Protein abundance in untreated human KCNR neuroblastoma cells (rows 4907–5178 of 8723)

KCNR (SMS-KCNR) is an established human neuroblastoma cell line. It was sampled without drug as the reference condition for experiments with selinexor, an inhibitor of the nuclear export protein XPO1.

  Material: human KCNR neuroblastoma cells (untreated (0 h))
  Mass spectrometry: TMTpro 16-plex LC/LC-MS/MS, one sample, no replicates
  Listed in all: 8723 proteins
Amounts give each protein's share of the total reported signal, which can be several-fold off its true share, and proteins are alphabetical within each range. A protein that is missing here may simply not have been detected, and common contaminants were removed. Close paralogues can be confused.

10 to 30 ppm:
  A0A087WT57, Uncharacterized protein
  AAMP, Angio-associated migratory cell protein [Q13685]
  ACYP1, Acylphosphatase-1 [P07311]
  AGPAT1, 1-acyl-sn-glycerol-3-phosphate acyltransferase alpha [Q99943]
  AK5, Adenylate kinase isoenzyme 5 [Q9Y6K8]
  AKAP11, A-kinase anchor protein 11 [Q9UKA4]
  AKAP8L, A-kinase anchor protein 8-like [Q9ULX6]
  ALK, ALK tyrosine kinase receptor [Q9UM73]
  AMD1, S-adenosylmethionine decarboxylase proenzyme [P17707]
  ANK3, Ankyrin-3 [Q12955]
  ANKRD52, Serine/threonine-protein phosphatase 6 regulatory ankyrin repeat subunit C [Q8NB46]
  ANKS1A, Ankyrin repeat and SAM domain-containing protein 1A [A0A3B3ISP1]
  APBA1, Amyloid-beta A4 precursor protein-binding family A member 1 [Q02410]
  APPL1, DCC-interacting protein 13-alpha [Q9UKG1]
  ARID4A, AT-rich interactive domain-containing protein 4A [P29374]
  ARIH1, E3 ubiquitin-protein ligase ARIH1 [Q9Y4X5]
  ARK2N, Protein ARK2N [Q96B23]
  ARL6IP6, ADP-ribosylation factor-like protein 6-interacting protein 6 [Q8N6S5]
  ARMCX4, Armadillo repeat-containing X-linked protein 4 [Q5H9R4]
  ASDURF, ASNSD1 upstream open reading frame protein [L0R819]
  ASF1A, Histone chaperone ASF1A [Q9Y294]
  ASPM, Abnormal spindle-like microcephaly-associated protein [Q8IZT6]
  ATF6, Cyclic AMP-dependent transcription factor ATF-6 alpha [P18850]
  ATL3, Atlastin-3 [Q6DD88]
  ATPAF2, ATP synthase mitochondrial F1 complex assembly factor 2 [Q8N5M1]
  ATRIP, ATR-interacting protein [Q8WXE1]
  B3KMD7, cDNA FLJ10753 fis, clone NT2RP3004539, highly similar to Pentatricopeptide repeat protein 1
  B3KPV9, Brain-specific angiogenesis inhibitor 1-associated protein 2
  B3KQW3, Glucosylceramidase
  B4DYP3, E3 ubiquitin-protein ligase CBL
  B8XY82, Glutamate receptor 2
  BABAM2, BRISC and BRCA1-A complex member 2 [Q9NXR7]
  BARD1, BRCA1-associated RING domain protein 1 [Q99728]
  BBS2, BBSome complex member BBS2 [Q9BXC9]
  BCCIP, BRCA2 and CDKN1A-interacting protein [Q9P287]
  BLTP2, Bridge-like lipid transfer protein family member 2 [Q14667]
  BLTP3A, Bridge-like lipid transfer protein family member 3A [Q6BDS2]
  BNIP1, Vesicle transport protein SEC20 [Q12981]
  BRD8, Bromodomain-containing protein 8 [Q9H0E9]
  CACNG8, Voltage-dependent calcium channel gamma-8 subunit [Q8WXS5]
  CAMK1, Calcium/calmodulin-dependent protein kinase type 1 [Q14012]
  CAMKMT, Calmodulin-lysine N-methyltransferase [Q7Z624]
  CASKIN1, Caskin-1 [Q8WXD9]
  CBLB, E3 ubiquitin-protein ligase CBL-B [Q13191]
  CBLL1, E3 ubiquitin-protein ligase Hakai [Q75N03]
  CCDC25, Coiled-coil domain-containing protein 25 [Q86WR0]
  CCDC88C, Protein Daple [Q9P219]
  CCNB1, G2/mitotic-specific cyclin-B1 [P14635]
  CCNYL1, Cyclin-Y-like protein 1 [Q8N7R7]
  CDC123, Translation initiation factor eIF2 assembly protein [O75794]
  CDK17, Cyclin-dependent kinase 17 [Q00537]
  CEP85, Centrosomal protein of 85 kDa [Q6P2H3]
  CETN3, Centrin-3 [O15182]
  CGREF1, Cell growth regulator with EF hand domain protein 1 [Q99674]
  CHRM3, Muscarinic acetylcholine receptor M3 [P20309]
  CIBAR1, CBY1-interacting BAR domain-containing protein 1 [A1XBS5]
  CNTRL, Centriolin [Q7Z7A1]
  CRTAC1, Cartilage acidic protein 1 [Q9NQ79]
  CUX2, Homeobox protein cut-like 2 [O14529]
  CYGB, Cytoglobin [Q8WWM9]
  DCUN1D5, DCN1-like protein 5 [Q9BTE7]
  DENND5B, DENN domain-containing protein 5B [Q6ZUT9]
  DGCR8, Microprocessor complex subunit DGCR8 [Q8WYQ5]
  DIAPH3, Protein diaphanous homolog 3 [Q9NSV4]
  DIP2A, Disco-interacting protein 2 homolog A [Q14689]
  DKFZp779A0729, E3 ubiquitin-protein ligase CBL [Q68CY2]
  DLX6, Homeobox protein DLX-6 [P56179]
  DMAC2, Distal membrane-arm assembly complex protein 2 [Q9NW81]
  DNA2, DNA replication ATP-dependent helicase/nuclease DNA2 [P51530]
  DNAH11, Dynein axonemal heavy chain 11 [Q96DT5]
  DNAJB2, DnaJ homolog subfamily B member 2 [P25686]
  DPCD, Protein DPCD [Q9BVM2]
  DVL3, Segment polarity protein dishevelled homolog DVL-3 [Q92997]
  DYNC2I1, Cytoplasmic dynein 2 intermediate chain 1 [Q8WVS4]
  E2F7, Transcription factor E2F7 [Q96AV8]
  EBF1, Transcription factor COE1 [Q9UH73]
  ECE1, Endothelin-converting enzyme 1 [P42892]
  EFNB3, Ephrin-B3 [Q15768]
  EIF3M, Eukaryotic translation initiation factor 3 subunit M [Q7L2H7]
  ELK1, ETS domain-containing protein Elk-1 [P19419]
  EPC2, Enhancer of polycomb homolog 2 [Q52LR7]
  EPHA2, Ephrin type-A receptor 2 [P29317]
  EPN2, Epsin-2 [O95208]
  FAM210A, Protein FAM210A [Q96ND0]
  FARP1, FERM, ARHGEF and pleckstrin domain-containing protein 1 [Q9Y4F1]
  FBXL6, F-box/LRR-repeat protein 6 [Q8N531]
  FBXO17, F-box only protein 17 [Q96EF6]
  FBXO38, F-box only protein 38 [Q6PIJ6]
  FGFR1OP2, FGFR1 oncogene partner 2 [Q9NVK5]
  FNBP1L, Formin-binding protein 1-like [Q5T0N5]
  FRYL, Protein furry homolog-like [O94915]
  GBA1, Lysosomal acid glucosylceramidase [P04062]
  GDPD1, Lysophospholipase D GDPD1 [Q8N9F7]
  GHITM, Growth hormone-inducible transmembrane protein [Q9H3K2]
  GIPC1, PDZ domain-containing protein GIPC1 [O14908]
  GLTP, Glycolipid transfer protein [Q9NZD2]
  GPAT4, Glycerol-3-phosphate acyltransferase 4 [Q86UL3]
  GPC6, Glypican-6 [Q9Y625]
  GYS1, Glycogen [starch] synthase, muscle [P13807]
  HABP4, Intracellular hyaluronan-binding protein 4 [Q5JVS0]
  HEATR5A, HEAT repeat-containing protein 5A [Q86XA9]
  HPS3, BLOC-2 complex member HPS3 [Q969F9]
  IFI16, Gamma-interferon-inducible protein 16 [Q16666]
  IFIT1, Antiviral innate immune response effector IFIT1 [P09914]
  IFT70A, Intraflagellar transport protein 70A [Q86WT1]
  IFT88, Intraflagellar transport protein 88 homolog [Q13099]
  IGSF9, Protein turtle homolog A [Q9P2J2]
  INTS15, Integrator complex subunit 15 [Q96N11]
  IREB2, Iron-responsive element-binding protein 2 [P48200]
  JAK1, Tyrosine-protein kinase JAK1 [P23458]
  JARID2, Protein Jumonji [Q92833]
  KCTD16, BTB/POZ domain-containing protein KCTD16 [Q68DU8]
  KDM4B, Lysine-specific demethylase 4B [O94953]
  KIAA1549L, UPF0606 protein KIAA1549L [Q6ZVL6]
  KIF26A, Kinesin-like protein KIF26A [Q9ULI4]
  KIF27, Kinesin-like protein KIF27 [Q86VH2]
  KNSTRN, Small kinetochore-associated protein [Q9Y448]
  LAMP5, Lysosome-associated membrane glycoprotein 5 [Q9UJQ1]
  LANCL2, LanC-like protein 2 [Q9NS86]
  LCORL, Ligand-dependent nuclear receptor corepressor-like protein [Q8N3X6]
  LMO7, LIM domain only protein 7 [Q8WWI1]
  LOC729862, LOC729862 protein [Q0VAF9]
  LPP, Lipoma-preferred partner [Q93052]
  LRRC8A, Volume-regulated anion channel subunit LRRC8A [Q8IWT6]
  MACROD1, ADP-ribose glycohydrolase MACROD1 [Q9BQ69]
  MAP6, Microtubule-associated protein 6 [Q96JE9]
  MAVS, Mitochondrial antiviral-signaling protein [Q7Z434]
  MCRS1, Microspherule protein 1 [Q96EZ8]
  MED13, Mediator of RNA polymerase II transcription subunit 13 [Q9UHV7]
  MED23, Mediator of RNA polymerase II transcription subunit 23 [Q9ULK4]
  MED25_50321577_754aa
  METTL3, N(6)-adenosine-methyltransferase catalytic subunit METTL3 [Q86U44]
  MICAL1, [F-actin]-monooxygenase MICAL1 [Q8TDZ2]
  MLYCD, Malonyl-CoA decarboxylase, mitochondrial [O95822]
  MRPL57, Large ribosomal subunit protein mL63 [Q9BQC6]
  MSL2, E3 ubiquitin-protein ligase MSL2 [Q9HCI7]
  MTIF3, Translation initiation factor IF-3, mitochondrial [Q9H2K0]
  MTMR6, Phosphatidylinositol-3,5-bisphosphate 3-phosphatase MTMR6 [Q9Y217]
  MYSM1, Deubiquitinase MYSM1 [Q5VVJ2]
  NAGK, N-acetyl-D-glucosamine kinase [Q9UJ70]
  NAV2, Neuron navigator 2 [Q8IVL1]
  NCK1, SH2/SH3 adapter protein NCK1 [P16333]
  NCKAP5L, Nck-associated protein 5-like [Q9HCH0]
  NEIL2, Endonuclease 8-like 2 [Q969S2]
  NEK1, Serine/threonine-protein kinase Nek1 [Q96PY6]
  NELFA, Negative elongation factor A [Q9H3P2]
  NFKBIB, NF-kappa-B inhibitor beta [Q15653]
  NKIRAS1, NF-kappa-B inhibitor-interacting Ras-like protein 1 [Q9NYS0]
  NME4, Nucleoside diphosphate kinase, mitochondrial [O00746]
  NOP16, Nucleolar protein 16 [Q9Y3C1]
  NOP9, Nucleolar protein 9 [Q86U38]
  NPTXR, Neuronal pentraxin receptor [O95502]
  NPY, Pro-neuropeptide Y [P01303]
  NR2F2, COUP transcription factor 2 [P24468]
  NRF1, Nuclear respiratory factor 1 [Q16656]
  NSMCE4A, Non-structural maintenance of chromosomes element 4 homolog A [Q9NXX6]
  NUFIP1, FMR1-interacting protein NUFIP1 [Q9UHK0]
  NUMB, Protein numb homolog [P49757]
  OBSL1, Obscurin-like protein 1 [O75147]
  OGFOD3, 2-oxoglutarate and iron-dependent oxygenase domain-containing protein 3 [Q6PK18]
  P3H3, Prolyl 3-hydroxylase 3 [Q8IVL6]
  PAN2, PAN2-PAN3 deadenylation complex catalytic subunit PAN2 [Q504Q3]
  PCNT, Pericentrin [O95613]
  PDE4DIP, Myomegalin [Q5VU43]
  PDSS1, All trans-polyprenyl-diphosphate synthase PDSS1 [Q5T2R2]
  PDZD2, PDZ domain-containing protein 2 [O15018]
  PFKFB2, 6-phosphofructo-2-kinase/fructose-2,6-bisphosphatase 2 [O60825]
  PHF20, PHD finger protein 20 [Q9BVI0]
  PIGK, GPI-anchor transamidase [Q92643]
  PIK3C2B, Phosphatidylinositol 4-phosphate 3-kinase C2 domain-containing subunit beta [O00750]
  PIK3R2, Phosphatidylinositol 3-kinase regulatory subunit beta [O00459]
  PKD1, Polycystin-1 [P98161]
  PLCD1, 1-phosphatidylinositol 4,5-bisphosphate phosphodiesterase delta-1 [P51178]
  PLCXD3, PI-PLC X domain-containing protein 3 [Q63HM9]
  PLIN4, Perilipin-4 [A0A0J9YXN7]
  POGK, Pogo transposable element with KRAB domain [Q9P215]
  POLA2, DNA polymerase alpha subunit B [Q14181]
  POLQ, DNA polymerase theta [O75417]
  POLR1C, DNA-directed RNA polymerases I and III subunit RPAC1 [O15160]
  POLR1D, DNA-directed RNA polymerases I and III subunit RPAC2 [P0DPB6]
  PTPDC1, Protein tyrosine phosphatase domain-containing protein 1 [A2A3K4]
  PTPMT1, Phosphatidylglycerophosphatase and protein-tyrosine phosphatase 1 [Q8WUK0]
  PYROXD1, Pyridine nucleotide-disulfide oxidoreductase domain-containing protein 1 [Q8WU10]
  R3HCC1, R3H and coiled-coil domain-containing protein 1 [Q9Y3T6]
  R3HDM1, R3H domain-containing protein 1 [Q15032]
  RAB4B, Ras-related protein Rab-4B [P61018]
  RBM41, RNA-binding protein 41 [Q96IZ5]
  REL, Proto-oncogene c-Rel [Q04864]
  REM2, GTP-binding protein REM 2 [Q8IYK8]
  RHOG, Rho-related GTP-binding protein RhoG [P84095]
  RIC8A, Chaperone Ric-8A [Q9NPQ8]
  RIC8B, Chaperone Ric-8B [Q9NVN3]
  RIN1, Ras and Rab interactor 1 [Q13671]
  RNF220, E3 ubiquitin-protein ligase RNF220 [Q5VTB9]
  RPUSD3, Mitochondrial mRNA pseudouridine synthase RPUSD3 [Q6P087]
  RRAGC, Ras-related GTP-binding protein C [Q9HB90]
  RRAGD, Ras-related GTP-binding protein D [Q9NQL2]
  SBNO2, Protein strawberry notch homolog 2 [Q9Y2G9]
  SCLY, Selenocysteine lyase [Q96I15]
  SCRN2, Secernin-2 [Q96FV2]
  SDK1, Protein sidekick-1 [Q7Z5N4]
  SENP1, Sentrin-specific protease 1 [Q9P0U3]
  SERPINF1, Pigment epithelium-derived factor [P36955]
  SETD1B, Histone-lysine N-methyltransferase SETD1B [Q9UPS6]
  SIKE1, Suppressor of IKBKE 1 [Q9BRV8]
  SLC10A4, Sodium/bile acid cotransporter 4 [Q96EP9]
  SLC1A4, Neutral amino acid transporter A [P43007]
  SLC25A29, Mitochondrial basic amino acids transporter [Q8N8R3]
  SLC4A2, Anion exchange protein 2 [P04920]
  SMNDC1, Survival of motor neuron-related-splicing factor 30 [O75940]
  SMUG1, Single-strand selective monofunctional uracil DNA glycosylase [Q53HV7]
  SMYD2, N-lysine methyltransferase SMYD2 [Q9NRG4]
  SMYD4, Protein-lysine N-methyltransferase SMYD4 [Q8IYR2]
  SMYD5, Protein-lysine N-trimethyltransferase SMYD5 [Q6GMV2]
  SNX1, Sorting nexin-1 [Q13596]
  SPG11, Spatacsin [Q96JI7]
  SPINDOC, Spindlin interactor and repressor of chromatin-binding protein [Q9BUA3]
  SPRY4, Protein sprouty homolog 4 [Q9C004]
  SPRYD4, SPRY domain-containing protein 4 [Q8WW59]
  SQLE, Squalene monooxygenase [Q14534]
  SRGAP3, SLIT-ROBO Rho GTPase-activating protein 3 [O43295]
  STMN3, Stathmin-3 [Q9NZ72]
  STUB1, E3 ubiquitin-protein ligase CHIP [Q9UNE7]
  STX2, Syntaxin-2 [P32856]
  SURF2, Surfeit locus protein 2 [Q15527]
  SURF4, Surfeit locus protein 4 [O15260]
  SYN2, Synapsin-2 [Q92777]
  TANC1, Protein TANC1 [Q9C0D5]
  TANK, TRAF family member-associated NF-kappa-B activator [Q92844]
  TASOR2, Protein TASOR 2 [Q5VWN6]
  TBC1D16, TBC1 domain family member 16 [Q8TBP0]
  TERF1, Telomeric repeat-binding factor 1 [P54274]
  TET1, Methylcytosine dioxygenase TET1 [Q8NFU7]
  THOC3, THO complex subunit 3 [Q96J01]
  TIMP3, Metalloproteinase inhibitor 3 [P35625]
  TMCC1, Transmembrane and coiled-coil domains protein 1 [O94876]
  TMEM126A, Transmembrane protein 126A [Q9H061]
  TNK1, Non-receptor tyrosine-protein kinase TNK1 [Q13470]
  TOX, Thymocyte selection-associated high mobility group box protein TOX [O94900]
  TP53BP2, Apoptosis-stimulating of p53 protein 2 [Q13625]
  TP53I11, Tumor protein p53-inducible protein 11 [O14683]
  TPP1, Tripeptidyl-peptidase 1 [O14773]
  TRAF5, TNF receptor-associated factor 5 [O00463]
  TRIM9, E3 ubiquitin-protein ligase TRIM9 [Q9C026]
  TRIP4, Activating signal cointegrator 1 [Q15650]
  TSC1, Hamartin [Q92574]
  TTC3, E3 ubiquitin-protein ligase TTC3 [P53804]
  TWF2, Twinfilin-2 [Q6IBS0]
  UBAC1, Ubiquitin-associated domain-containing protein 1 [Q9BSL1]
  UBE2G1, Ubiquitin-conjugating enzyme E2 G1 [P62253]
  UBE2Z, Ubiquitin-conjugating enzyme E2 Z [Q9H832]
  UBFD1, Ubiquitin domain-containing protein UBFD1 [O14562]
  UCK2, Uridine-cytidine kinase 2 [Q9BZX2]
  ULK3, Serine/threonine-protein kinase ULK3 [Q6PHR2]
  UNC13A, Protein unc-13 homolog A [F8VZH8]
  VPS35L, VPS35 endosomal protein-sorting factor-like [Q7Z3J2]
  VPS37A, Vacuolar protein sorting-associated protein 37A [Q8NEZ2]
  WDFY3, WD repeat and FYVE domain-containing protein 3 [Q8IZQ1]
  WDR55, WD repeat-containing protein 55 [Q9H6Y2]
  WDR91, WD repeat-containing protein 91 [A4D1P6]
  ZBTB10, Zinc finger and BTB domain-containing protein 10 [Q96DT7]
  ZC3H7A, Zinc finger CCCH domain-containing protein 7A [Q8IWR0]
  ZCCHC8, Zinc finger CCHC domain-containing protein 8 [Q6NZY4]
  ZFYVE16, Zinc finger FYVE domain-containing protein 16 [Q7Z3T8]
  ZKSCAN1, Zinc finger protein with KRAB and SCAN domains 1 [P17029]
  ZNF117, Zinc finger protein 117 [Q03924]
  ZNF280C, Zinc finger protein 280C [Q8ND82]
  ZNF286A, Zinc finger protein 286A [Q9HBT8]
  ZNF555, Zinc finger protein 555 [Q8NEP9]
  ZNF579, Zinc finger protein 579 [Q8NAF0]
  ZNF91, Zinc finger protein 91 [Q05481]
  ZSCAN21, Zinc finger and SCAN domain-containing protein 21 [Q9Y5A6]